# Xenopus tropicalis adh4 (Alcohol dehydrogenase 2)

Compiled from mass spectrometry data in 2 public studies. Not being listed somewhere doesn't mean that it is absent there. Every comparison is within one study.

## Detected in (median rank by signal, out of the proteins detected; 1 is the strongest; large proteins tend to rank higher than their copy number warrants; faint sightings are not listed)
• toe tip; #70 of 2300 (1 study)
• back skin; #80 of 2100 (1 study)
• toe tip with claw; #140 of 2100 (1 study)

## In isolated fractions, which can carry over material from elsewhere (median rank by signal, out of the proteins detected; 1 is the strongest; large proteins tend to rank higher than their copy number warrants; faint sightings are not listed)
• skin, stratum corneum; #190 of 1200 (1 study)